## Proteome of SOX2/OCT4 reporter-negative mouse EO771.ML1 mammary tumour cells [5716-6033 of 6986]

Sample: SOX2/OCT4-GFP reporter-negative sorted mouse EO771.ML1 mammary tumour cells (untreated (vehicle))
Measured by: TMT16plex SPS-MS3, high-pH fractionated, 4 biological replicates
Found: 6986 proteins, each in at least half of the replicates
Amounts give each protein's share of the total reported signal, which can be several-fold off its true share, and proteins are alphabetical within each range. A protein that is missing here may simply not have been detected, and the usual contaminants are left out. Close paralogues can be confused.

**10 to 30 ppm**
1700021K19Rik (Run domain Beclin-1-interacting and cysteine-rich domain-containing protein)
1810008A18Rik (RIKEN cDNA 1810008A18, isoform CRA_a)
2010204K13Rik (CIP7)
4632419I22Rik (4632419I22Rik protein)
4931406P16Rik (DUF4745 domain-containing protein)
Abraxas1 (BRCA1-A complex subunit Abraxas 1)
Acbd5 (Acbd5 protein)
Acvr2a (Serine/threonine-protein kinase receptor)
Adss1 (Adenylosuccinate synthetase isozyme 1)
Agpat1 (1-acyl-sn-glycerol-3-phosphate acyltransferase alpha)
Ahdc1 (Transcription factor Gibbin)
Aim1 (Crystallin beta-gamma domain-containing 1)
Akap12 (A kinase (PRKA) anchor protein (Gravin) 12)
Akr1b10 (Aldo-keto reductase family 1, member B10 (aldose reductase))
Aldh4a1 (Delta-1-pyrroline-5-carboxylate dehydrogenase, mitochondrial)
Alg14 (UDP-N-acetylglucosamine transferase subunit ALG14)
Amacr (Alpha-methylacyl-CoA racemase)
Ambra1 (Activating molecule in BECN1-regulated autophagy protein 1)
Ankrd13a (Ankyrin repeat domain-containing protein 13A)
Apba3 (Amyloid-beta A4 precursor protein-binding family A member 3)
Apex2 (DNA-(apurinic or apyrimidinic site) endonuclease 2)
Aqp1 (Aquaporin-1)
Arl13b (ADP-ribosylation factor-like protein 13B)
Atad2b (ATPase family, AAA domain-containing 2B)
Atf6b (Cyclic AMP-dependent transcription factor ATF-6 beta)
Atxn1l (Ataxin-1-like)
Atxn7l3b (Ataxin-7-like protein 3B)
AW551984 (AW551984 protein)
Bcl7b (B-cell CLL/lymphoma 7 protein family member B)
Bhlhe41 (BHLH transcriptional factor Dec2)
Bmi1 (RING-type domain-containing protein)
Bora (Protein aurora borealis)
Borcs7 (BLOC-1-related complex subunit 7)
Bpnt2 (Golgi-resident adenosine 3',5'-bisphosphate 3'-phosphatase)
Bud31 (Protein BUD31 homolog)
C3 (Complement C3)
Cadm4 (Cell adhesion molecule 4)
Cant1 (Soluble calcium-activated nucleotidase 1)
Capn7 (Calpain-7)
Casp2 (Caspase-2)
Casp8ap2 (CASP8-associated protein 2)
Cbll1 (E3 ubiquitin-protein ligase Hakai)
Ccnd3 (G1/S-specific cyclin-D3)
Ccrn4l (CCR4 carbon catabolite repression 4-like (S. cerevisiae))
Cd109 (CD109 antigen)
Cdk10 (Cyclin-dependent kinase 10)
Cdk16 (PCTAIRE-motif protein kinase 1)
Cdk2ap1 (Cyclin-dependent kinase 2-associated protein 1)
Cep120 (Centrosomal protein of 120 kDa)
Cgas (Cyclic GMP-AMP synthase)
Chchd7 (Coiled-coil-helix-coiled-coil-helix domain-containing protein 7)
Chrac1 (Chromatin accessibility complex protein 1)
Chst12 (Carbohydrate sulfotransferase 12)
Chtop (Chromatin target of PRMT1 protein)
Cir1 (Corepressor interacting with RBPJ 1)
Clasrp (CLK4-associating serine/arginine rich protein)
Cmc1 (COX assembly mitochondrial protein)
Cmtm6 (CKLF-like MARVEL transmembrane domain-containing protein 6)
Cmtm7 (CKLF-like MARVEL transmembrane domain-containing protein 7)
Cnnm4 (Metal transporter CNNM4)
Cnot6 (CCR4-NOT transcription complex subunit 6)
Cnot6l (CCR4-NOT transcription complex subunit 6-like)
Coa5 (Cytochrome c oxidase assembly factor 5)
Coq4 (Ubiquinone biosynthesis protein COQ4 homolog, mitochondrial)
Crabp1 (Cellular retinoic acid-binding protein 1)
Creb5 (Cyclic AMP-responsive element-binding protein 5)
Cript (Cysteine-rich PDZ-binding protein)
Cry1 (Cryptochrome-1)
Cryzl2 (Quinone oxidoreductase-like protein 2)
Csgalnact2 (Chondroitin sulfate N-acetylgalactosaminyltransferase 2)
Csl (Citrate synthase)
Csnk1d (Casein kinase 1, delta, isoform CRA_c)
Cthrc1 (Collagen triple helix repeat containing 1)
Cyth3 (Uncharacterized protein)
Dennd1b (DENN domain-containing protein 1B)
Deptor (Depdc6-003)
Dhcr7 (7-dehydrocholesterol reductase)
Dhdds (Alkyl transferase)
Dnajb14 (DnaJ homolog subfamily B member 14)
Dph5 (Diphthine methyl ester synthase)
Dtx2 (Probable E3 ubiquitin-protein ligase DTX2)
Dynlt1a (Dynein light chain Tctex-type 1A)
Eif2ak3 (Eukaryotic translation initiation factor 2-alpha kinase 3)
Eml5 (Eml5 protein)
Entr1 (Endosome-associated-trafficking regulator 1)
Epha5 (Ephrin type-A receptor 5)
Ero1l (ERO1-like (S. cerevisiae))
Esx1 (Paired-like homeodomain containing protein)
Evl (Ena-vasodilator stimulated phosphoprotein)
Exo1 (Exonuclease 1)
Fabp3 (Fatty acid-binding protein, heart)
Fam210a (Protein FAM210A)
Fam234a (Protein FAM234A)
Fbxl18 (F-box domain-containing protein)
Fbxo2 (Uncharacterized protein)
Fdxr (NADPH:adrenodoxin oxidoreductase, mitochondrial)
Fem1c (Protein fem-1 homolog C)
Ferry3 (FERRY endosomal RAB5 effector complex subunit 3)
Fkbp1a (Peptidyl-prolyl cis-trans isomerase FKBP1A)
Frrs1 (Ferric-chelate reductase 1)
Fyco1 (FYVE and coiled-coil domain-containing protein 1)
Fyn (Tyrosine-protein kinase Fyn)
Gab2 (GRB2-associated-binding protein 2)
Gan (Gigaxonin)
Gas2l1 (GAS2-like protein 1)
Gatd1 (Glutamine amidotransferase-like class 1 domain-containing protein 1)
Gbp4 (Guanylate-binding protein 4)
Gch1 (GTP cyclohydrolase 1)
Gdap2 (Ganglioside-induced differentiation-associated protein 2)
Gdpgp1 (GDP-D-glucose phosphorylase 1)
Get4 (Golgi to ER traffic protein 4 homolog)
Gipc3 (PDZ domain-containing protein GIPC3)
Gm15800 (HECT domain E3 ubiquitin protein ligase 4)
Gm28043 (E3 ubiquitin-protein ligase RNF8)
Gm56451 (Predicted gene, 56451)
Gm9897 (Transcription termination factor 1b, mitochondrial)
Gng2 (Guanine nucleotide-binding protein G(I)/G(S)/G(O) subunit gamma-2)
Gnptg (N-acetylglucosamine-1-phosphotransferase subunit gamma)
Gorasp1 (GRASP55_65 domain-containing protein)
Gtf3c6 (General transcription factor 3C polypeptide 6)
Gxylt1 (Glucoside xylosyltransferase 1)
Gypc (Glycophorin-C)
H2ax (Histone H2AX)
Haus8 (HAUS augmin-like complex subunit 8)
Hbegf (Heparin-binding EGF-like growth factor)
Hint3 (Adenosine 5'-monophosphoramidase HINT3)
Hip1r (Huntingtin-interacting protein 1-related protein)
Hoxd9 (Homeobox protein Hox-D9)
Hsh2d (Hematopoietic SH2 domain-containing protein)
Hspb1 (Heat shock protein beta-1)
Iba57 (Iron-sulfur cluster assembly factor IBA57, mitochondrial)
Ifi30 (Gamma-interferon-inducible lysosomal thiol reductase)
Ifi47 (Interferon gamma inducible protein 47)
Inpp5j (Phosphatidylinositol 4,5-bisphosphate 5-phosphatase A)
Ints15 (Integrator complex subunit 15)
Iqcb1 (IQ calmodulin-binding motif-containing protein 1)
Irs2 (Insulin receptor substrate 2)
Itfg2 (KICSTOR complex protein ITFG2)
Itgb5 (Integrin beta)
Itpr2 (Inositol 1,4,5-trisphosphate-gated calcium channel ITPR2)
Kank1 (KN motif and ankyrin repeat domains 1)
Klhl7 (Kelch-like 7 (Drosophila), isoform CRA_c)
L3hypdh (Trans-L-3-hydroxyproline dehydratase)
Lcp1 (Uncharacterized protein)
Lman2l (VIP36-like protein)
Lmo4 (LIM domain only 4, isoform CRA_a)
Lrif1 (Ligand-dependent nuclear receptor-interacting factor 1)
Lrrc1 (Leucine-rich repeat-containing protein 1)
Lrrc45 (Leucine-rich repeat-containing protein 45)
Lsm6 (U6 snRNA-associated Sm-like protein LSm6)
Lsm8 (U6 snRNA-associated Sm-like protein LSm8)
Lztr1 (Uncharacterized protein)
Mark3 (MAP/microtubule affinity-regulating kinase 3)
Mbnl2 (Muscleblind-like protein 2)
Med9 (Mediator of RNA polymerase II transcription subunit 9)
Mef2a (Myocyte-specific enhancer factor 2A)
Mllt3 (Protein AF-9)
Mlx (MAX-like protein X, isoform CRA_b)
Mmaa (Methylmalonic aciduria type A homolog, mitochondrial)
Mocs2 (Molybdopterin synthase catalytic subunit)
Mpdu1 (Mannose-P-dolichol utilization defect 1 protein)
Mpnd (MPN domain-containing protein)
Mrpl20 (39S ribosomal protein L20, mitochondrial)
Mrpl42 (Large ribosomal subunit protein mL42)
Msl1 (Male-specific lethal 1 homolog)
Msl3 (MSL complex subunit 3)
Mtcl1 (Microtubule cross-linking factor 1)
Mterf4 (Transcription termination factor 4, mitochondrial)
Nbeal1 (Neurobeachin-like 1)
Nck2 (Cytoplasmic protein NCK2)
Nckipsd (NCK-interacting protein with SH3 domain)
Ncoa7 (Nuclear receptor coactivator 7)
Ndst1 (Bifunctional heparan sulfate N-deacetylase/N-sulfotransferase 1)
Ndufa3 (NADH dehydrogenase [ubiquinone] 1 alpha subcomplex subunit 3)
Ndufaf8 (NADH dehydrogenase [ubiquinone] 1 alpha subcomplex assembly factor 8)
Neurl4 (Neurl4 protein)
Nfatc2ip (NFATC2-interacting protein)
Nfia (Nuclear factor 1)
Nfkbie (NF-kappa-B inhibitor epsilon)
Nhlrc3 (NHL repeat-containing protein 3)
Npat (Protein NPAT)
Npm3 (Nucleoplasmin-3)
Nprl3 (GATOR1 complex protein NPRL3)
Nr2c1 (Nuclear receptor subfamily 2 group C member 1)
Ntaq1 (Protein N-terminal glutamine amidohydrolase)
Nucb2 (Nucleobindin-2)
OTTMUSPWKG00059395 (Schlafen family member 10 homologue, isoform 2)
Ovca2 (Esterase OVCA2)
Paip2b (Poly(A) binding protein interacting protein 2B)
Pan3 (PAN2-PAN3 deadenylation complex subunit Pan3)
Parp8 (Poly [ADP-ribose] polymerase)
Pcmtd2 (Protein-L-isoaspartate O-methyltransferase domain-containing protein 2)
Pdcd6 (Programmed cell death protein 6)
Pdcl (Phosducin domain-containing protein)
Pde4dip (Myomegalin)
Pdpr (Pyruvate dehydrogenase phosphatase regulatory subunit, mitochondrial)
Pdss2 (All trans-polyprenyl-diphosphate synthase PDSS2)
Pdxp (Chronophin)
Phf15 (E3 ubiquitin-protein ligase Jade-2)
Phospho1 (Phosphoethanolamine/phosphocholine phosphatase)
Pigx (Phosphatidylinositol-glycan biosynthesis class X protein)
Pja1 (RING-type domain-containing protein)
Plch1 (Phosphoinositide phospholipase C)
Pld3 (5'-3' exonuclease PLD3)
Plekhm1 (Pleckstrin homology domain-containing family M member 1)
Plgrkt (Plasminogen receptor (KT))
Pms1 (PMS1 homolog 1, mismatch repair system component)
Pnpla8 (Calcium-independent phospholipase A2-gamma)
Poc1a (POC1 centriolar protein homolog A)
Poc5 (Centrosomal protein POC5)
Pole3 (DNA polymerase epsilon subunit 3)
Polr3f (DNA-directed RNA polymerase III subunit RPC6)
Polr3g (DNA-directed RNA polymerase III subunit RPC7)
Ppap2c (Ppap2c protein)
Pphln1 (Periphilin 1, isoform CRA_a)
Ppp1cc (Serine/threonine-protein phosphatase PP1-gamma catalytic subunit)
Prkdc (DNA-dependent protein kinase catalytic subunit)
Prmt6 (Protein arginine N-methyltransferase 6)
Prrg1 (Proline-rich Gla (G-carboxyglutamic acid) 1)
Ptp4a1 (Protein tyrosine phosphatase type IVA 1)
Pttg1 (Securin)
Pygl (Glycogen phosphorylase, liver form)
Rab3ip (RAB3A interacting protein, isoform CRA_b)
Rab40c (small monomeric GTPase)
Rassf5 (Ras association domain-containing protein 5)
Rbfa (Putative ribosome-binding factor A, mitochondrial)
Rbm3 (RNA-binding protein 3)
Rbm48 (RIKEN cDNA C030048B08, isoform CRA_a)
Rc3h2 (Roquin-2)
Rcbtb1 (BTB domain-containing protein)
Rcsd1 (CapZ-interacting protein)
Reep4 (Receptor expression-enhancing protein 4)
Retreg1 (Reticulophagy regulator 1)
Rex1bd (Required for excision 1-B domain-containing protein)
Rgs19 (Regulator of G-protein-signaling 19)
Rhbdf1 (Inactive rhomboid protein 1)
Rhoc (Rho-related GTP-binding protein RhoC)
Rmnd1 (Required for meiotic nuclear division protein 1 homolog)
Rnf10 (E3 ubiquitin-protein ligase RNF10)
Rnf121 (E3 ubiquitin ligase Rnf121)
Rnf19a (E3 ubiquitin-protein ligase RNF19A)
Rpusd3 (Mitochondrial mRNA pseudouridine synthase Rpusd3)
Rspry1 (RING finger and SPRY domain-containing protein 1)
Scd1 (Acyl-CoA desaturase 1)
Sec11a (Signal peptidase complex catalytic subunit SEC11)
Sec11c (Signal peptidase complex catalytic subunit SEC11)
Senp8 (ULP_PROTEASE domain-containing protein)
Sept7 (Septin 7)
Sgtb (Small glutamine-rich tetratricopeptide repeat-containing protein beta)
Shroom4 (Protein Shroom4)
Sirt6 (NAD-dependent protein deacylase sirtuin-6)
Slc17a5 (Sialin)
Slpi (Antileukoproteinase)
Smcr7l (Smith-Magenis syndrome chromosome region, candidate 7-like (Human))
Snapc2 (snRNA-activating protein complex subunit 2)
Snapc4 (snRNA-activating protein complex subunit 4)
Snupn (Snurportin-1)
Snx16 (Sorting nexin-16)
Snx25 (Sorting nexin-25)
Sorbs3 (Sorbs3 protein)
Sox9 (MKIAA4243 protein)
Spns1 (Protein spinster homolog 1)
Spred2 (Sprouty-related, EVH1 domain-containing protein 2)
Spsb2 (SPRY domain-containing SOCS box protein 2)
Spta1 (Spectrin alpha chain, erythrocytic 1)
Srp14 (Signal recognition particle 14 kDa protein)
Srsf7 (Serine/arginine-rich-splicing factor 7)
Ssna1 (Microtubule nucleation factor SSNA1)
Stk16 (Protein kinase domain-containing protein)
Stx11 (Syntaxin-11)
Stx3 (Syntaxin-3)
Stxbp5 (Syntaxin-binding protein 5)
Sumo1 (Small ubiquitin-related modifier 1)
Supt3 (Transcription initiation protein SPT3 homolog)
Syngr2 (Synaptogyrin-2)
Taf8 (Transcription initiation factor TFIID subunit 8)
Tapt1 (Transmembrane anterior posterior transformation protein 1)
Tex19.1 (Testis-expressed protein 19.1)
Tfap4 (BHLH domain-containing protein)
Tfb2m (rRNA adenine N(6)-methyltransferase)
Tia1 (Cytotoxic granule associated RNA binding protein TIA1)
Timm29 (Mitochondrial import inner membrane translocase subunit Tim29)
Tmcc3 (Uncharacterized protein)
Tmed8 (Protein TMED8)
Tmem237 (Transmembrane protein 237)
Tmem245 (Transmembrane protein 245)
Tmx2 (Thioredoxin-related transmembrane protein 2)
Tnrc6c (Trinucleotide repeat-containing gene 6C protein)
Tprn (Taperin)
Trabd (TraB domain-containing protein)
Traf5 (TNF receptor-associated factor 5)
Trappc1 (Trafficking protein particle complex 1, isoform CRA_b)
Trappc9 (Trafficking protein particle complex subunit 9)
Tubal3 (Tubulin alpha chain-like 3)
Twsg1 (Twisted gastrulation protein homolog 1)
Ube2a (Ubiquitin-conjugating enzyme E2 A)
Ufc1 (Ubiquitin-fold modifier-conjugating enzyme 1)
Usp37 (Ubiquitin carboxyl-terminal hydrolase 37)
Usp42 (Ubiquitin carboxyl-terminal hydrolase 42)
Vav2 (Guanine nucleotide exchange factor VAV2)
Vps72 (Vacuolar protein sorting-associated protein 72 homolog)
Vps8 (Vacuolar protein sorting-associated protein 8 homolog)
Vrk3 (Protein kinase domain-containing protein)
Wdr47 (WD repeat-containing protein 47)
Wee1 (Wee1-like protein kinase)
Wipf2 (WAS/WASL-interacting protein family member 2)
Xxylt1 (Xyloside xylosyltransferase 1)
Yipf5 (Protein YIPF5)
Ypel5 (Protein yippee-like 5)
Zbtb12 (Zinc finger and BTB domain-containing 12)
Zfp276 (Zinc finger protein (C2H2 type) 276)
Zfp36l1 (Zfp36l1 protein)
Zfp407 (MCG1556, isoform CRA_b)
Zfyve21 (Zinc finger FYVE domain-containing protein 21)
Znf703 (Zinc finger protein 703)
Znhit2 (Zinc finger, HIT domain containing 2)
Znrf2 (E3 ubiquitin-protein ligase ZNRF2)
Zscan21 (Zinc finger and SCAN domain-containing protein 21)